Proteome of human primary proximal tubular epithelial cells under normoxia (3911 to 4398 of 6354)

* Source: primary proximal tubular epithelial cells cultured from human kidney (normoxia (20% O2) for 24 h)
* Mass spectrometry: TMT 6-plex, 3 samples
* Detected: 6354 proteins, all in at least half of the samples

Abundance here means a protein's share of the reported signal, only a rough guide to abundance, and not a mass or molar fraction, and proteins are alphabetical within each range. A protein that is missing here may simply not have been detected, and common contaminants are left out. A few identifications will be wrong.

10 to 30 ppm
gene	protein
ABCA3	Phospholipid-transporting ATPase ABCA3
ABCC10	ATP-binding cassette sub-family C member 10
ABHD14A-ACY1	Protein ABHD14A-ACY1
ABHD17B	Alpha/beta hydrolase domain-containing protein 17B
ABI3BP	Target of Nesh-SH3
ABT1	Activator of basal transcription 1
ACP1	Low molecular weight phosphotyrosine protein phosphatase
ACSM2A	Acyl-coenzyme A synthetase ACSM2A, mitochondrial
ACTR10	Actin-related protein 10
ADK	Adenosine kinase
AGA	N(4)-(beta-N-acetylglucosaminyl)-L-asparaginase
AGL	Glycogen debranching enzyme
AGMAT	Guanidino acid hydrolase, mitochondrial
AIFM2	Ferroptosis suppressor protein 1
AKAP1	A-kinase anchor protein 1, mitochondrial
ALG10	Dol-P-Glc:Glc(2)Man(9)GlcNAc(2)-PP-Dol alpha-1,2-glucosyltransferase
ANKMY2	Ankyrin repeat and MYND domain-containing protein 2
ANKRD17	Ankyrin repeat domain-containing protein 17
ANP32E	Acidic leucine-rich nuclear phosphoprotein 32 family member E
AP5Z1	AP-5 complex subunit zeta-1
APBB1IP	Amyloid beta A4 precursor protein-binding family B member 1-interacting protein
APH1A	Gamma-secretase subunit APH-1A
ARHGAP18	Rho GTPase-activating protein 18
ARHGEF10	Rho guanine nucleotide exchange factor 10
ARHGEF28	Rho guanine nucleotide exchange factor 28
ARID1B	AT-rich interactive domain-containing protein 1B
ARID2	AT-rich interactive domain-containing protein 2
ARID5B	AT-rich interactive domain-containing protein 5B
ARL6IP6	ADP-ribosylation factor-like protein 6-interacting protein 6
ARPC5L	Actin-related protein 2/3 complex subunit 5-like protein
ATF6	Cyclic AMP-dependent transcription factor ATF-6 alpha
ATG13	Autophagy-related protein 13
ATG3	Ubiquitin-like-conjugating enzyme ATG3
ATL1	Atlastin-1
ATPAF1	ATP synthase mitochondrial F1 complex assembly factor 1
ATXN2L	Ataxin-2-like protein
BAG5	BAG family molecular chaperone regulator 5
BBC3	Bcl-2-binding component 3, isoforms 1/2
BCLAF3	BCLAF1 and THRAP3 family member 3
BORCS5	BLOC-1-related complex subunit 5
BRI3BP	BRI3-binding protein
BUD13	BUD13 homolog
BZW2	eIF5-mimic protein 1
C11orf98	Uncharacterized protein C11orf98
C16orf62	UPF0505 protein C16orf62
C19orf25	UPF0449 protein C19orf25
C1RL	Complement C1r subcomponent-like protein
C8orf33	UPF0488 protein C8orf33
CABIN1	Calcineurin-binding protein cabin-1
CACTIN	Splicing factor Cactin
CALCOCO1	Calcium-binding and coiled-coil domain-containing protein 1
CALCOCO2	Calcium-binding and coiled-coil domain-containing protein 2
CASP6	Caspase-6
CAVIN2	Caveolae-associated protein 2
CC2D2A	Coiled-coil and C2 domain-containing protein 2A
CCDC137	Coiled-coil domain-containing protein 137
CCDC8	Coiled-coil domain-containing protein 8
CCNK	Cyclin-K
CCNY	Cyclin-Y
CCS	Copper chaperone for superoxide dismutase
CD82	CD82 antigen
CD99L2	CD99 antigen-like protein 2
CDC23	Cell division cycle protein 23 homolog
CDC42BPA	Serine/threonine-protein kinase MRCK alpha
CDC42EP1	Cdc42 effector protein 1
CDC42SE2	CDC42 small effector protein 2
CDK17	Cyclin-dependent kinase 17
CELSR2	Cadherin EGF LAG seven-pass G-type receptor 2
CENPV	Centromere protein V
CEP135	Centrosomal protein of 135 kDa
CERCAM	Inactive glycosyltransferase 25 family member 3
CFAP20	Cilia- and flagella-associated protein 20
CGAS	Cyclic GMP-AMP synthase
CHDH	Choline dehydrogenase, mitochondrial
CHMP3	Charged multivesicular body protein 3
CIC	Protein capicua homolog
CIT	Citron Rho-interacting kinase
CMBL	Carboxymethylenebutenolidase homolog
CMC2	COX assembly mitochondrial protein 2 homolog
CMSS1	Protein CMSS1
CNOT10	CCR4-NOT transcription complex subunit 10
CNPY4	Protein canopy homolog 4
COA1	Cytochrome c oxidase assembly factor 1 homolog
COG4	Conserved oligomeric Golgi complex subunit 4
COL6A1	Collagen alpha-1(VI) chain
COQ6	Ubiquinone biosynthesis monooxygenase COQ6, mitochondrial
CORO1A	Coronin-1A
CRKL	Crk-like protein
CSGALNACT2	Chondroitin sulfate N-acetylgalactosaminyltransferase 2
CSK	Tyrosine-protein kinase CSK
CSNK1D	Casein kinase I isoform delta
CSNK1G1	Casein kinase I isoform gamma-1
CSTF1	Cleavage stimulation factor subunit 1
CTDSPL	CTD small phosphatase-like protein
CTPS2	CTP synthase 2
CTR9	RNA polymerase-associated protein CTR9 homolog
CTSH	Pro-cathepsin H
CTTNBP2NL	CTTNBP2 N-terminal-like protein
CUL7	Cullin-7
CWC27	Spliceosome-associated protein CWC27 homolog
CWF19L2	CWF19-like protein 2
CXADR	Coxsackievirus and adenovirus receptor
CYBRD1	Plasma membrane ascorbate-dependent reductase CYBRD1
CYP4F11	Cytochrome P450 4F11
DAPK3	Death-associated protein kinase 3
DESI2	Deubiquitinase DESI2
DHRS13	Dehydrogenase/reductase SDR family member 13
DHX35	Probable ATP-dependent RNA helicase DHX35
DHX37	Probable ATP-dependent RNA helicase DHX37
DIMT1	Dimethyladenosine transferase
DIS3L2	DIS3-like exonuclease 2
DNAJB4	DnaJ homolog subfamily B member 4
DNAJC2	DnaJ homolog subfamily C member 2
DNAJC21	DnaJ homolog subfamily C member 21
DNASE1L1	Deoxyribonuclease-1-like 1
DNM1	Dynamin-1
DOP1B	Protein DOP1B
DPF2	Zinc finger protein ubi-d4
DRAP1	Dr1-associated corepressor
DVL3	Segment polarity protein dishevelled homolog DVL-3
DYNLL2	Dynein light chain 2, cytoplasmic
DYRK1A	Dual specificity tyrosine-phosphorylation-regulated kinase 1A
EEPD1	Endonuclease/exonuclease/phosphatase family domain-containing protein 1
EFNB2	Ephrin-B2
EIF2B5	Translation initiation factor eIF2B subunit epsilon
EIF2D	Eukaryotic translation initiation factor 2D
EIF4G3	Eukaryotic translation initiation factor 4 gamma 3
ELOVL5	Very long chain fatty acid elongase 5
ELP2	Elongator complex protein 2
ELP3	Elongator complex protein 3
EMC6	ER membrane protein complex subunit 6
EML3	Echinoderm microtubule associated protein like 3, isoform CRA_e
EPHA7	Ephrin type-A receptor 7
ERCC2	General transcription and DNA repair factor IIH helicase subunit XPD
EVPL	Envoplakin
EXOSC1	Exosome complex component CSL4
EXOSC3	Exosome complex component RRP40
EXOSC8	Exosome complex component RRP43
EXT1	Exostosin-1
EXTL2	Exostosin-like 2
EXTL3	Exostosin-like 3
FAM210B	Protein FAM210B, mitochondrial
FAM32A	Protein FAM32A
FGD4	FYVE, RhoGEF and PH domain-containing protein 4
FGFR1OP2	FGFR1 oncogene partner 2
FGFR2	Fibroblast growth factor receptor 2
FN3K	Fructosamine-3-kinase
FN3KRP	Ketosamine-3-kinase
FNBP1	Formin-binding protein 1
FNBP1L	Formin-binding protein 1-like
FOXC1	Forkhead box protein C1
FRMD6	FERM domain-containing protein 6
FRMD8	FERM domain-containing protein 8
FSAF1	40S small subunit processome assembly factor 1
GALK1	Galactokinase
GALNT10	Polypeptide N-acetylgalactosaminyltransferase 10
GALNT11	Polypeptide N-acetylgalactosaminyltransferase 11
GAPVD1	GTPase-activating protein and VPS9 domain-containing protein 1
GBP2	Guanylate-binding protein 2
GCLM	Glutamate--cysteine ligase regulatory subunit
GDF15	Growth/differentiation factor 15
GDPD1	Lysophospholipase D GDPD1
GK	Glycerol kinase
GLO1	Lactoylglutathione lyase
GMPPB	Mannose-1-phosphate guanylyltransferase catalytic subunit beta
GNG11	Guanine nucleotide-binding protein G(I)/G(S)/G(O) subunit gamma-11
GNPNAT1	Glucosamine 6-phosphate N-acetyltransferase
GPATCH1	G patch domain-containing protein 1
GPR107	Protein GPR107
GPR155	Lysosomal cholesterol signaling protein
GPR180	Integral membrane protein GPR180
GTF2H4	General transcription factor IIH subunit 4
GTF3C2	General transcription factor 3C polypeptide 2
GTPBP8	GTP-binding protein 8
HACD4	Very-long-chain (3R)-3-hydroxyacyl-CoA dehydratase 4
HAX1	HCLS1-associated protein X-1
HCFC1	HCF N-terminal chain 5
HFE	Hereditary hemochromatosis protein
HGSNAT	Heparan-alpha-glucosaminide N-acetyltransferase
HIRA	Protein HIRA
HMGB3	High mobility group protein B3
HMGCR	3-hydroxy-3-methylglutaryl-coenzyme A reductase
HOOK3	Protein Hook homolog 3
HPSE	Heparanase
HSPE1-MOB4	Protein HSPE1-MOB4
IAH1	Isoamyl acetate-hydrolyzing esterase 1 homolog
IDUA	Alpha-L-iduronidase
IFIT5	Interferon-induced protein with tetratricopeptide repeats 5
IFNGR1	Interferon gamma receptor 1
IGFBP3	Insulin-like growth factor-binding protein 3
IKBKB	Inhibitor of nuclear factor kappa-B kinase subunit beta
IL32	Interleukin-32
INTS4	Integrator complex subunit 4
ISCA2	Iron-sulfur cluster assembly 2 homolog, mitochondrial
ISG15	Ubiquitin-like protein ISG15
IWS1	Protein IWS1 homolog
JAG1	Protein jagged-1
JTB	Protein JTB
KCT2	Keratinocyte-associated transmembrane protein 2
KCTD10	BTB/POZ domain-containing adapter for CUL3-mediated RhoA degradation protein 3
KDM4B	Lysine-specific demethylase 4B
KDM5A	Lysine-specific demethylase 5A
KIF13B	Kinesin-like protein KIF13B
KIFBP	KIF-binding protein
KRIT1	Krev interaction trapped protein 1
LCMT1	Leucine carboxyl methyltransferase 1
LENG8	Leukocyte receptor cluster member 8
LLPH	Protein LLP homolog
LMTK2	Serine/threonine-protein kinase LMTK2
LOX	Protein-lysine 6-oxidase
LRATD2	Protein LRATD2
LRCH4	Leucine-rich repeat and calponin homology domain-containing protein 4
LRRN4	Leucine-rich repeat neuronal protein 4
LRWD1	Leucine-rich repeat and WD repeat-containing protein 1
LSM2	U6 snRNA-associated Sm-like protein LSm2
LSM8	U6 snRNA-associated Sm-like protein LSm8
LTBP4	Latent-transforming growth factor beta-binding protein 4
MAGED1	Melanoma-associated antigen D1
MAGI1	Membrane-associated guanylate kinase, WW and PDZ domain-containing protein 1
MAP1LC3B2	Microtubule-associated protein 1 light chain 3 beta 2
MAP2K3	Dual specificity mitogen-activated protein kinase kinase 3
MAP9	Microtubule-associated protein 9
MAPKAPK3	MAP kinase-activated protein kinase 3
MDC1	Mediator of DNA damage checkpoint protein 1
MEGF8	Multiple epidermal growth factor-like domains protein 8
METAP1D	Methionine aminopeptidase 1D, mitochondrial
MIB1	E3 ubiquitin-protein ligase MIB1
MIF	Macrophage migration inhibitory factor
MIOS	GATOR2 complex protein MIOS
MITD1	MIT domain-containing protein 1
MMP15	Matrix metalloproteinase-15
MON1B	Vacuolar fusion protein MON1 homolog B
MPDU1	Mannose-P-dolichol utilization defect 1 protein
MPG	DNA-3-methyladenine glycosylase
MRPL18	Large ribosomal subunit protein uL18m
MRPL33	Large ribosomal subunit protein bL33m
MSH2	DNA mismatch repair protein Msh2
MSRB2	Methionine-R-sulfoxide reductase B2, mitochondrial
MT-CO1	Cytochrome c oxidase subunit 1
MTA1	Metastasis-associated protein MTA1
MTCL3	Microtubule cross-linking factor 3
MTMR10	Myotubularin-related protein 10
MTMR2	Phosphatidylinositol-3,5-bisphosphate 3-phosphatase MTMR2
MTRES1	Mitochondrial transcription rescue factor 1
MTRF1	Peptide chain release factor 1, mitochondrial
MYG1	MYG1 exonuclease
MYORG	Myogenesis-regulating glycosidase
NAA35	N-alpha-acetyltransferase 35, NatC auxiliary subunit
NAE1	NEDD8-activating enzyme E1 regulatory subunit
NAGK	N-acetyl-D-glucosamine kinase
NCAPH	Condensin complex subunit 2
NCDN	Neurochondrin
NDFIP1	NEDD4 family-interacting protein 1
NDUFAF5	Arginine-hydroxylase NDUFAF5, mitochondrial
NEK7	Serine/threonine-protein kinase Nek7
NEURL4	Neuralized-like protein 4
NME6	Nucleoside diphosphate kinase 6
NOL8	Nucleolar protein 8
NOMO3	Nodal modulator 3
NOP53	Ribosome biogenesis protein NOP53
NR2C2	Nuclear receptor subfamily 2 group C member 2
NR2F6	Nuclear receptor subfamily 2 group F member 6
NSUN5	28S rRNA (cytosine-C(5))-methyltransferase
NTNG1	Netrin-G1
NUDT6	Nucleoside diphosphate-linked moiety X motif 6
NUDT8	Mitochondrial coenzyme A diphosphatase NUDT8
NUS1	Dehydrodolichyl diphosphate synthase complex subunit NUS1
OAS3	2'-5'-oligoadenylate synthase 3
OGDHL	2-oxoglutarate dehydrogenase-like, mitochondrial
OMA1	Metalloendopeptidase OMA1, mitochondrial
ORC4	Origin recognition complex subunit 4
OSGEPL1	tRNA N6-adenosine threonylcarbamoyltransferase, mitochondrial
OSMR	Oncostatin-M-specific receptor subunit beta
OTULIN	Ubiquitin thioesterase otulin
P2RX4	P2X purinoceptor 4
P4HTM	Transmembrane prolyl 4-hydroxylase
PAF1	RNA polymerase II-associated factor 1 homolog
PAFAH1B3	Platelet-activating factor acetylhydrolase IB subunit alpha1
PARP12	Protein mono-ADP-ribosyltransferase PARP12
PAX2	Paired box protein Pax-2
PBDC1	Protein PBDC1
PDS5A	Sister chromatid cohesion protein PDS5 homolog A
PFDN6	Prefoldin subunit 6
PIGN	GPI ethanolamine phosphate transferase 1
PIGQ	Phosphatidylinositol N-acetylglucosaminyltransferase subunit Q
PIK3C3	Phosphatidylinositol 3-kinase catalytic subunit type 3
PIN4	Peptidyl-prolyl cis-trans isomerase NIMA-interacting 4
PINX1	PIN2/TERF1-interacting telomerase inhibitor 1
PLD2	Phospholipase D2
PLEKHO2	Pleckstrin homology domain-containing family O member 2
PLPBP	Pyridoxal phosphate homeostasis protein
PLPP1	Phospholipid phosphatase 1
PMVK	Phosphomevalonate kinase
PNKP	Bifunctional polynucleotide phosphatase/kinase
POLG2	DNA polymerase subunit gamma-2
POLR1B	DNA-directed RNA polymerase I subunit RPA2
POLR1C	DNA-directed RNA polymerases I and III subunit RPAC1
POLR2C	DNA-directed RNA polymerase II subunit RPB3
POLR2G	DNA-directed RNA polymerase II subunit RPB7
POLR2H	DNA-directed RNA polymerases I, II, and III subunit RPABC3
POMT2	Protein O-mannosyl-transferase 2
POU2F1	POU domain, class 2, transcription factor 1
POU3F3	POU domain, class 3, transcription factor 3
PPM1A	Protein phosphatase 1A
PPP1R2	Protein phosphatase inhibitor 2
PPP6C	Serine/threonine-protein phosphatase 6 catalytic subunit
PRICKLE2	Prickle-like protein 2
PROS1	Vitamin K-dependent protein S
PRPSAP1	Phosphoribosyl pyrophosphate synthase-associated protein 1
PSMD10	26S proteasome non-ATPase regulatory subunit 10
PTER	N-acetyltaurine hydrolase
PTGR2	Prostaglandin reductase 2
PTPN12	Tyrosine-protein phosphatase non-receptor type 12
PTPN6	Tyrosine-protein phosphatase non-receptor type 6
PTPRS	Receptor-type tyrosine-protein phosphatase S
PTRH1	Peptidyl-tRNA hydrolase
PTRHD1	Putative peptidyl-tRNA hydrolase PTRHD1
PYCR3	Pyrroline-5-carboxylate reductase 3
QTRT1	Queuine tRNA-ribosyltransferase catalytic subunit 1
RAB4B	Ras-related protein Rab-4B
RABGEF1	Rab5 GDP/GTP exchange factor
RANBP6	Ran-binding protein 6
RAP2C	Ras-related protein Rap-2c
RB1	Retinoblastoma-associated protein
RB1CC1	RB1-inducible coiled-coil protein 1
RBM27	RNA-binding protein 27
RBM6	RNA-binding protein 6
RBMX2	RNA-binding motif protein, X-linked 2
RFX5	DNA-binding protein RFX5
RGS19	Regulator of G-protein signaling 19
RIGI	Antiviral innate immune response receptor RIG-I
RIOK3	Serine/threonine-protein kinase RIO3
RMDN2	Regulator of microtubule dynamics protein 2
RNF139	E3 ubiquitin-protein ligase RNF139
RNF185	E3 ubiquitin-protein ligase RNF185
RPAP3	RNA polymerase II-associated protein 3
RPP30	Ribonuclease P protein subunit p30
RPRD2	Regulation of nuclear pre-mRNA domain-containing protein 2
RPTOR	Regulatory-associated protein of mTOR
RREB1	Ras-responsive element-binding protein 1
SAMHD1	Deoxynucleoside triphosphate triphosphohydrolase SAMHD1
SAR1B	Small COPII coat GTPase SAR1B
SARAF	Store-operated calcium entry-associated regulatory factor
SBF1	Myotubularin-related protein 5
SCYL1	N-terminal kinase-like protein
SDC1	Syndecan-1
SDC3	Syndecan-3
SDHAF2	Succinate dehydrogenase assembly factor 2, mitochondrial
SDHD	Succinate dehydrogenase [ubiquinone] cytochrome b small subunit, mitochondrial
SEC23B	Protein transport protein Sec23B
SELENBP1	Methanethiol oxidase
SELENOH	Selenoprotein H
SEPTIN8	Septin-8
SERAC1	Protein SERAC1
SERPINB8	Serpin B8
SERPINI1	Neuroserpin
SFT2D2	Vesicle transport protein SFT2B
SGCE	Epsilon-sarcoglycan
SH3GLB2	Endophilin-B2
SHTN1	Shootin-1
SIN3A	Paired amphipathic helix protein Sin3a
SLC1A1	Excitatory amino acid transporter 3
SLC25A23	Mitochondrial adenyl nucleotide antiporter SLC25A23
SLC25A26	Mitochondrial S-adenosylmethionine carrier protein
SLC25A40	Mitochondrial glutathione transporter SLC25A40
SLC25A44	Solute carrier family 25 member 44
SLC25A46	Mitochondrial outer membrane protein SLC25A46
SLC26A11	Sodium-independent sulfate anion transporter
SLC2A6	Solute carrier family 2, facilitated glucose transporter member 6
SLC30A7	Zinc transporter 7
SLC35A1	CMP-sialic acid transporter
SLC35B3	Adenosine 3'-phospho 5'-phosphosulfate transporter 2
SLC35C1	GDP-fucose transporter 1
SLC37A4	Glucose-6-phosphate exchanger SLC37A4
SLC39A11	Zinc transporter ZIP11
SLC41A3	Solute carrier family 41 member 3
SLC43A3	Equilibrative nucleobase transporter 1
SLC66A2	Solute carrier family 66 member 2
SLC6A8	Sodium- and chloride-dependent creatine transporter 1
SLC9A6	Sodium/hydrogen exchanger 6
SMAD5	Mothers against decapentaplegic homolog 5
SMPD2	Sphingomyelin phosphodiesterase 2
SNX4	Sorting nexin-4
SORBS1	Sorbin and SH3 domain-containing protein 1
SORBS3	Vinexin
SORD	Sorbitol dehydrogenase
SP1	Transcription factor Sp1
SP3	Transcription factor Sp3
SPECC1L	Cytospin-A
SPG11	Spatacsin
SPINT2	Kunitz-type protease inhibitor 2
SRBD1	S1 RNA-binding domain-containing protein 1
SRGAP1	SLIT-ROBO Rho GTPase-activating protein 1
SRPK2	SRSF protein kinase 2
STEAP3	Metalloreductase STEAP3
STING1	Stimulator of interferon genes protein
STK25	Serine/threonine-protein kinase 25
STOML1	Stomatin-like protein 1
STX6	Syntaxin-6
STXBP1	Syntaxin-binding protein 1
SUCO	SUN domain-containing ossification factor
SUV39H2	Histone-lysine N-methyltransferase SUV39H2
SYNJ2	Synaptojanin-2
TACC1	Transforming acidic coiled-coil-containing protein 1
TANC2	Protein TANC2
TAX1BP3	Tax1-binding protein 3
TBC1D17	TBC1 domain family member 17
TBK1	Serine/threonine-protein kinase TBK1
TBL1XR1	F-box-like/WD repeat-containing protein TBL1XR1
TCAF1	TRPM8 channel-associated factor 1
TDRD3	Tudor domain-containing protein 3
TEAD3	Transcriptional enhancer factor TEF-5
TENM3	Teneurin-3
TGFB1	Transforming growth factor beta-1 proprotein
TGFBRAP1	Transforming growth factor-beta receptor-associated protein 1
THBS3	Thrombospondin-3
THEM4	Acyl-coenzyme A thioesterase THEM4
TIMM22	Mitochondrial import inner membrane translocase subunit Tim22
TM7SF2	Delta(14)-sterol reductase TM7SF2
TMEM115	Transmembrane protein 115
TMEM132A	Transmembrane protein 132A
TMEM141	Transmembrane protein 141
TMEM14C	Transmembrane protein 14C
TMEM168	Transmembrane protein 168
TMEM179B	Transmembrane protein 179B
TMEM186	Transmembrane protein 186
TMEM19	Transmembrane protein 19
TMEM38B	Trimeric intracellular cation channel type B
TMEM59	Transmembrane protein 59
TOM1L1	TOM1-like protein 1
TOM1L2	TOM1-like protein 2
TOMM40L	Mitochondrial import receptor subunit TOM40B
TOR1B	Torsin-1B
TPST2	Protein-tyrosine sulfotransferase 2
TRAPPC8	Trafficking protein particle complex subunit 8
TRIP13	Pachytene checkpoint protein 2 homolog
TRIQK	Triple QxxK/R motif-containing protein
TRIT1	tRNA dimethylallyltransferase
TRUB2	Pseudouridylate synthase TRUB2, mitochondrial
TSKU	Tsukushi
TSPAN13	Tetraspanin-13
TSPAN31	Tetraspanin-31
TTC7A	Tetratricopeptide repeat protein 7A
TUBB4A	Tubulin beta-4A chain
TXNDC17	Thioredoxin domain-containing protein 17
TXNL1	Thioredoxin-like protein 1
TYW1	S-adenosyl-L-methionine-dependent tRNA 4-demethylwyosine synthase TYW1
UAP1	UDP-N-acetylhexosamine pyrophosphorylase
UBAP2L	Ubiquitin-associated protein 2-like
UBE2H	Ubiquitin-conjugating enzyme E2 H
UBLCP1	Ubiquitin-like domain-containing CTD phosphatase 1
UBR1	E3 ubiquitin-protein ligase UBR1
UCHL3	Ubiquitin carboxyl-terminal hydrolase isozyme L3
USP24	Ubiquitin carboxyl-terminal hydrolase 24
USP30	Ubiquitin carboxyl-terminal hydrolase 30
USP48	Ubiquitin carboxyl-terminal hydrolase 48
USP8	Ubiquitin carboxyl-terminal hydrolase 8
UTP25	U3 small nucleolar RNA-associated protein 25 homolog
VAMP5	Vesicle-associated membrane protein 5
VANGL2	Vang-like protein 2
VIRMA	Protein virilizer homolog
VMA22	Vacuolar ATPase assembly protein VMA22
VPS16	Vacuolar protein sorting-associated protein 16 homolog
VTA1	Vacuolar protein sorting-associated protein VTA1 homolog
WBP4	WW domain-binding protein 4
WDR11	WD repeat-containing protein 11
WDR19	WD repeat-containing protein 19
WDR26	WD repeat-containing protein 26
WDR59	GATOR2 complex protein WDR59
WDR82	WD repeat-containing protein 82
WWC1	Protein KIBRA
XPO5	Exportin-5
XPO7	Exportin-7
XPOT	Exportin-T
YAP1	Transcriptional coactivator YAP1
YBEY	Endoribonuclease YbeY
YIF1B	Protein YIF1B
ZC3H7A	Zinc finger CCCH domain-containing protein 7A
ZC3H7B	Zinc finger CCCH domain-containing protein 7B
ZDHHC3	Palmitoyltransferase ZDHHC3
ZDHHC6	Palmitoyltransferase ZDHHC6
ZFYVE26	Zinc finger FYVE domain-containing protein 26
ZNF143	Zinc finger protein 143
ZNF148	Zinc finger protein 148
ZNF24	Zinc finger protein 24
ZNF292	Zinc finger protein 292
ZNF346	Zinc finger protein 346
ZNF579	Zinc finger protein 579